**Homo sapiens RBM26, RNA-binding protein 26 (entries 1 to 238 of 715)**

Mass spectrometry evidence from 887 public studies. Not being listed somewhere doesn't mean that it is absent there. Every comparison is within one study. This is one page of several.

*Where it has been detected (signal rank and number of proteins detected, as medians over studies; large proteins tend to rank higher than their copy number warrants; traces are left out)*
- D283 Med cells: #350 of 9600 (1 study)
- NALM-6 cells: #460 of 8100 (1 study)
- OCI-Ly1 cells: #470 of 7900 (1 study)
- embryoid bodies: #490 of 7200 (1 study)
- Burkitt lymphoma tumor: #450 of 4900 (1 study)
- RC-K8 cells: #610 of 7800 (1 study)
- iPSC-derived neuronal cells: #620 of 7600 (1 study)
- cancer cell lines: #640 of 6900 (2 studies, 550 to 720)
- HLE-B3 cells: #520 of 4600 (1 study)
- iPSC-derived neural cells: #700 of 8300 (1 study)
- Flp-In T-REx 293 cells: #760 of 8300 (1 study)
- GP2d cells: #700 of 6200 (1 study)
- U1 cells (Homo sapiens with Human immunodeficiency virus 1): #720 of 6400 (1 study)
- cultured breast cell line: #760 of 6900 (1 study)
- colon cancer cells: #740 of 6100 (1 study)
- GSC456 glioblastoma stem cells: #790 of 7000 (1 study)
- MEL202 R625G-DEG cells: #860 of 7900 (1 study)
- T2 cells: #680 of 4700 (1 study)
- JJN-3 cells: #940 of 8400 (1 study)
- testis: #800 of 5700 (1 study)
- fibroblasts (Homo sapiens with Human betaherpesvirus 5): #920 of 6900 (1 study)
- 293T cells (Homo sapiens with Severe acute respiratory syndrome coronavirus 2): #960 of 7600 (1 study)
- TEX cells: #910 of 6800 (1 study)
- THP-1 macrophages (Homo sapiens with Vaccinia virus): #940 of 7200 (1 study)
- KCNR cells: #1100 of 8700 (1 study)
- SNU-C5 cells (Homo sapiens with Escherichia coli): #1100 of 9100 (1 study)
- MAST109 cells: #1100 of 8700 (1 study)
- MOLT-4 cells: #920 of 5600 (2 studies, 750 to 1100)
- SNU-C5 cells: #1100 of 8000 (1 study)
- HaCaT cells (Homo sapiens with Human alphaherpesvirus 1): #990 of 5800 (1 study)
- Mast97 cells: #1200 of 8700 (1 study)
- HFFF-TERT fibroblasts (Homo sapiens with human cytomegalovirus): #1000 of 5800 (1 study)
- Expi293F cells: #780 of 3400 (1 study)
- LM2 cells: #1200 of 7400 (1 study)
- MD55A3 cells: #1200 of 7700 (1 study)
- CD34+ hematopoietic stem/progenitor cells: #1200 of 7000 (1 study)
- SW1990 cells: #1200 of 7000 (1 study)
- 1321N1 cells: #1400 of 11000 (1 study)
- NCI-H929 cells: #1300 of 8500 (1 study)
- stem cell-derived cardiomyocyte aggregates: #880 of 4000 (1 study)
- neurons: #1100 of 5800 (1 study)
- H9 embryonic stem cells: #940 of 4600 (1 study)
- stem cell-derived cerebral organoids: #1000 of 5600 (1 study)
- 293T cells: #1100 of 5400 (2 studies, 980 to 1200)
- Huh7 cells (Homo sapiens with MERS coronavirus): #1200 of 6900 (1 study)
- giant cell tumor of bone cells: #1200 of 7000 (1 study)
- ovarian clear cell carcinoma cells: #1200 of 6100 (1 study)
- osteosarcoma cells: #1300 of 7100 (1 study)
- SW480 and SW620 cells: #930 of 3700 (1 study)
- A549 cells (Homo sapiens with Simian adenovirus Y25 with Severe acute respiratory syndrome coronavirus 2): #1200 of 6400 (1 study)
- HFFF-TERT fibroblasts (Homo sapiens with Human betaherpesvirus 5): #1300 of 7000 (2 studies)
- K029A cells: #1300 of 6600 (1 study)
- U937 cells: #1200 of 5800 (5 studies, 570 to 1700)
- JeKo-1 cells: #1200 of 5500 (1 study)
- ARPE-19 cells: #1400 of 8300 (1 study)
- double-positive cells: #1200 of 5800 (1 study)
- HEK293T cells: #1100 of 5300 (46 studies, middle half 830 to 1800)
- hESC-derived organoids: #1300 of 7200 (1 study)
- SW620 cells: #1300 of 6500 (5 studies, 1200 to 1900)
- NCI-H1568 cells: #1300 of 7200 (1 study)
- KBM-7 cells: #1400 of 7500 (1 study)
- OCI cells: #870 of 2900 (1 study)
- hTERT RPE-1 cells: #1400 of 7800 (2 studies, 1400 to 1500)
- Hep3B2.1-7 cells: #1300 of 6600 (1 study)
- Mono-Mac-6 cells: #1300 of 6000 (1 study)
- MM6 cells: #1300 of 5900 (1 study)
- N/TERT-1 keratinocytes: #1400 of 6900 (1 study)
- SK-N-SH cells (Homo sapiens with Severe acute respiratory syndrome coronavirus 2): #1100 of 4600 (1 study)
- MCF7 and T47D cells: #1400 of 7400 (1 study)
- embryonic stem cells: #1400 of 7100 (6 studies, 490 to 2500)
- neural progenitor cells: #1400 of 6500 (4 studies, 1000 to 1900)
- Huh7 cells (Homo sapiens with SARS coronavirus): #1400 of 6500 (1 study)
- KM12 cells: #1300 of 5500 (2 studies, 1200 to 1300)
- tumor: #1400 of 6200 (1 study)
- fibroblasts (Homo sapiens with Murine respirovirus): #1500 of 7300 (1 study)
- LS1034 cells: #1600 of 7900 (1 study)
- Merkel cell carcinoma xenograft tumor (Homo sapiens with Mus musculus): #1800 of 11000 (1 study)
- Ramos cells: #1200 of 4500 (3 studies, 1100 to 1700)
- PSN1 cells: #1700 of 8900 (1 study)
- iPSC-derived retinal pigment epithelium: #1500 of 7600 (1 study)
- SET-2 cells: #1400 of 5900 (1 study)
- Huh7 cells: #1500 of 7400 (9 studies, middle half 1500 to 2500)
- KM12L4a cells: #1300 of 5600 (1 study)
- TIG-3 cells: #1500 of 6700 (1 study)
- HEL92.1.7 cells: #1400 of 5800 (1 study)
- urothelial cells: #1600 of 7500 (1 study)
- HCT116 cells: #1400 of 5700 (29 studies, middle half 1200 to 1800)
- 1BR3-hTERT cells: #1600 of 7400 (1 study)
- Huh7 cells (Homo sapiens with Severe acute respiratory syndrome coronavirus 2): #1400 of 5900 (2 studies)
- KG-1a cells: #1400 of 6000 (1 study)
- KYSE-270 cells: #1700 of 8300 (1 study)
- frontal lobe: #1000 of 3000 (1 study)
- RKO cells: #1400 of 5600 (8 studies, middle half 1100 to 1800)
- A2780 cells: #1500 of 6100 (4 studies, 1400 to 2000)
- PL-21 cells: #1400 of 5700 (1 study)
- mesangial cells: #1600 of 6800 (1 study)
- blastocyst: #1400 of 5800 (1 study)
- breast: #1500 of 5900 (1 study)
- PeTa cells: #1200 of 3700 (1 study)
- MRC-5 cells (Homo sapiens with Simian adenovirus Y25 with Severe acute respiratory syndrome coronavirus 2): #1500 of 5900 (1 study)
- HEK293 cells: #1500 of 6400 (41 studies, middle half 1200 to 2100)
- fibroblasts (Homo sapiens with human cytomegalovirus): #1600 of 6600 (1 study)
- pericytes (Homo sapiens with Severe acute respiratory syndrome coronavirus 2): #1600 of 6500 (1 study)
- gastric cancer cell lines: #1700 of 7500 (1 study)
- SU.86.86 cells: #1700 of 7900 (1 study)
- foreskin fibroblasts: #1700 of 7200 (1 study)
- urothelial cells (Homo sapiens with BK polyomavirus): #1700 of 7500 (1 study)
- Jurkat cells: #1400 of 5000 (18 studies, middle half 1000 to 1700)
- SD-1 cells: #1500 of 5700 (1 study)
- germinal vesicle oocytes: #1500 of 6000 (1 study)
- HFFF-TERT fibroblasts (Homo sapiens with Vaccinia virus): #1600 of 6900 (2 studies, 1500 to 1800)
- HFFF-TERT fibroblasts: #1600 of 6900 (2 studies, 1500 to 1800)
- SK-MEL-28 cells: #2100 of 11000 (1 study)
- WaGa cells (Homo sapiens with Merkel cell polyomavirus): #1300 of 4200 (1 study)
- pericytes (Homo sapiens with Human immunodeficiency virus 1 with Severe acute respiratory syndrome coronavirus 2): #1600 of 6500 (1 study)
- MKL-1 cells (Homo sapiens with Merkel cell polyomavirus): #1200 of 3900 (1 study)
- cultured cancer cells: #1800 of 8300 (1 study)
- PLB-985 cells: #1500 of 5900 (1 study)
- cardiac organoids: #1400 of 5100 (2 studies, 740 to 2100)
- LP-1 cells: #1800 of 8100 (1 study)
- cerebral organoids: #1500 of 5400 (9 studies, middle half 1300 to 2000)
- MDA-MB-468 cells: #1500 of 5600 (5 studies, 1100 to 2500)
- peripheral blood AML blasts: #1500 of 5500 (1 study)
- Ewing sarcoma xenograft tumors (Homo sapiens with Mus musculus): #1500 of 5600 (1 study)
- pancreatic tumor: #1900 of 8200 (2 studies, 810 to 2900)
- SIG-M5 cells: #1600 of 5800 (1 study)
- 22Rv1 cells: #1500 of 5200 (7 studies, 920 to 2400)
- induced pluripotent stem cells: #1800 of 7200 (19 studies, middle half 1500 to 2200)
- NCI-H23 cells: #1600 of 6100 (2 studies, 1200 to 2000)
- neural stem cells: #1900 of 8400 (2 studies, 1700 to 2100)
- A549-ACE2 cells: #1600 of 5700 (3 studies, 1300 to 3900)
- cortical organoids: #1500 of 4900 (3 studies, 1400 to 1900)
- peripheral blood leukemia cells: #1600 of 5600 (3 studies, 1500 to 1900)
- RS4;11 cells: #1600 of 5800 (1 study)
- fibroblasts: #1800 of 7300 (3 studies, 1500 to 3400)
- LS180 cells: #2200 of 11000 (1 study)
- telencephalic organoids: #1600 of 5900 (1 study)
- P12-ICHIKAWA cells: #1200 of 3300 (1 study)
- lymphoblastoid cells: #1300 of 3600 (2 studies, 1100 to 1500)
- KMS-34 cells: #1500 of 4700 (1 study)
- Ishikawa cells: #1600 of 5400 (2 studies, 730 to 2400)
- HT-1080 cells: #1400 of 4200 (3 studies, 1200 to 2600)
- Kasumi-1 cells: #1500 of 5000 (2 studies, 990 to 2100)
- low-grade serous ovarian cancer cells: #1300 of 3400 (1 study)
- CHP-212 cells: #950 of 1900 (1 study)
- SW480 cells: #1800 of 6700 (8 studies, middle half 1600 to 2100)
- A549-ACE2 cells (Homo sapiens with Severe acute respiratory syndrome coronavirus 2): #1600 of 5200 (3 studies, 1300 to 2600)
- HPAC cells: #1700 of 6100 (1 study)
- HPB-ALL cells: #1200 of 3200 (1 study)
- HK-2 cells (Homo sapiens with Severe acute respiratory syndrome coronavirus 2): #1400 of 4300 (1 study)
- SNU-423 cells: #1800 of 6600 (1 study)
- renal proximal tubular epithelial cells: #1900 of 7500 (1 study)
- OKF6/TERT1 cells: #1400 of 4100 (1 study)
- valve interstitial cells: #1900 of 7600 (1 study)
- cervical squamous cell carcinoma cells: #1800 of 6300 (1 study)
- SK-MEL-147 cells: #2000 of 8000 (1 study)
- OMM2.3 cells: #1300 of 3300 (1 study)
- HaCaT cells: #1700 of 5800 (5 studies, 980 to 3400)
- OPM-2 cells: #2000 of 8100 (1 study)
- KM12C cells: #1800 of 6800 (1 study)
- H1792 cells: #1200 of 2900 (1 study)
- AC16 cells (Homo sapiens with Severe acute respiratory syndrome coronavirus 2): #1500 of 4400 (1 study)
- renal proximal tubular epithelial cells (Homo sapiens with BK polyomavirus): #1900 of 7500 (1 study)
- A-498 cells: #1900 of 7400 (1 study)
- MV4-11 cells: #1800 of 6700 (5 studies, 1700 to 3200)
- MM.1S cells: #1700 of 5600 (8 studies, middle half 1300 to 2300)
- BT-549 cells: #1900 of 7000 (3 studies, 1600 to 2100)
- ML-2 cells: #1700 of 5800 (1 study)
- lymphoma cell lines: #2200 of 9100 (1 study)
- iPSC-derived cardiac cells: #1900 of 6800 (1 study)
- naive pluripotent stem cells: #1500 of 4300 (1 study)
- KG-1 cells: #1800 of 6000 (1 study)
- TT cells: #2100 of 8100 (1 study)
- iPSC-derived dopaminergic neurons: #2100 of 8800 (1 study)
- trophectoderm-like cells: #2100 of 8600 (1 study)
- BeWo b30 cells: #1500 of 4000 (1 study)
- SK-N-BE(2) cells: #1900 of 6600 (2 studies, 1600 to 2200)
- LOUCY cells: #1400 of 3600 (1 study)
- LPS141 cells: #2100 of 8200 (1 study)
- A375 cells: #1800 of 6000 (12 studies, middle half 1600 to 2400)
- tumor pericytes: #1700 of 5600 (1 study)
- AMO-1 cells: #1500 of 3900 (2 studies, 340 to 2600)
- OECM-1 cells: #1900 of 6700 (1 study)
- OVCAR-8 cells: #1900 of 6300 (2 studies, 1300 to 2500)
- SH-SY5Y cells: #2000 of 7500 (11 studies, middle half 1200 to 2800)
- retinal pigment epithelium: #2000 of 7100 (1 study)
- Panc 10.05 cells: #1800 of 5500 (1 study)
- T-REx-293 cells: #2000 of 7100 (2 studies, 1500 to 2500)
- UT-7 cells: #1800 of 5900 (1 study)
- IGROV1 cells: #1700 of 5200 (1 study)
- SCC13 cells: #1600 of 4400 (1 study)
- medulloblastoma: #2100 of 7700 (2 studies, 1800 to 2400)
- ME-1 cells: #1800 of 5800 (1 study)
- LNCaP cells: #1600 of 4400 (2 studies, 1500 to 1700)
- RPMI-8226 cells: #1900 of 6200 (2 studies, 1400 to 2400)
- leukemic stem/progenitor cells: #2100 of 7800 (1 study)
- LM3 cells: #1800 of 5300 (1 study)
- HEK293A cells: #1600 of 4400 (1 study)
- SW1463 cells: #2200 of 8600 (1 study)
- VCaP cells: #1900 of 6300 (2 studies)
- NB4 cells: #1700 of 4900 (2 studies, 1500 to 1900)
- THP-1 cells: #1700 of 5000 (16 studies, middle half 1200 to 2100)
- OCI-AML2 cells: #1900 of 6100 (1 study)
- induced neurons: #2000 of 6700 (4 studies, 1900 to 3400)
- MO3.13 cells: #1200 of 2400 (2 studies, 1000 to 1400)
- CCRF-CEM cells: #1500 of 3600 (1 study)
- pancreatic neuroendocrine neoplasm: #2000 of 7000 (1 study)
- induced hepatocytes: #1900 of 5900 (1 study)
- bone marrow plasma cells: #1700 of 4900 (2 studies, 1600 to 1900)
- mobilized peripheral blood CD34+ cells: #2200 of 8300 (1 study)
- AML cells: #1900 of 5800 (4 studies, 1200 to 2100)
- A549-hACE2 cells: #2000 of 6700 (1 study)
- MOLT-16 cells: #1400 of 3400 (1 study)
- WM239A cells: #2100 of 7200 (1 study)
- kidney tubular epithelial cells: #2400 of 9200 (1 study)
- EOL-1 cells: #1900 of 5900 (1 study)
- KM12SM cells: #2000 of 6700 (1 study)
- cortical plate: #1300 of 2600 (1 study)
- SiHa cells (Homo sapiens with Human papillomavirus type 16): #1600 of 3900 (1 study)
- NT2 cells: #2000 of 6100 (2 studies, 1400 to 2500)
- pericytes: #2000 of 6500 (1 study)
- stem cell-derived islets: #1700 of 4700 (1 study)
- LNCaP-abl cells: #1100 of 1900 (1 study)
- SKOV3-IP1 cells: #2000 of 6300 (1 study)
- A549-hACE2 cells (Homo sapiens with Severe acute respiratory syndrome coronavirus 2): #2100 of 6700 (1 study)
- MCF10A cells: #2100 of 6800 (6 studies, 1300 to 3300)
- NT2-D1 cells: #1800 of 4800 (1 study)
- U2OS cells: #2000 of 5900 (16 studies, middle half 1700 to 2500)
- ChiPS4 cells: #1600 of 3900 (1 study)
- T cells: #1700 of 4200 (6 studies, 1500 to 2500)
- A549 cells (Homo sapiens with Severe acute respiratory syndrome coronavirus 2): #1700 of 4500 (3 studies, 1200 to 2500)
- BT-20 cells: #2000 of 6000 (2 studies, 1300 to 2700)
- 2-cell embryo: #2000 of 6100 (1 study)
- PEER cells: #1500 of 3400 (1 study)
- ALL-SIL cells: #1500 of 3300 (1 study)
- pancreatic cancer cells: #2000 of 6300 (3 studies, 1100 to 3900)
- mammary epithelial and breast cancer cell lines: #1700 of 4300 (1 study)
- astrocytes (Homo sapiens with Human immunodeficiency virus 1 with Severe acute respiratory syndrome coronavirus 2): #1900 of 5600 (1 study)